PF3D7_1353200 Membrane associated histidine-rich protein 2, Plasmodium falciparum

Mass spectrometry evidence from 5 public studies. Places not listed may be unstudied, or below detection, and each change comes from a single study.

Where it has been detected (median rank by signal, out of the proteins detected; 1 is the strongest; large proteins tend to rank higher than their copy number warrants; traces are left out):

• asexual blood stage (Plasmodium falciparum with Homo sapiens); no. 320 of 5900 (1 study)
• cultured cells; no. 260 of 3500 (3 studies, 230 to 570)
• gametocytes; no. 430 of 4300 (1 study)
• cultured cells (Plasmodium falciparum with Homo sapiens); no. 890 of 2500 (1 study)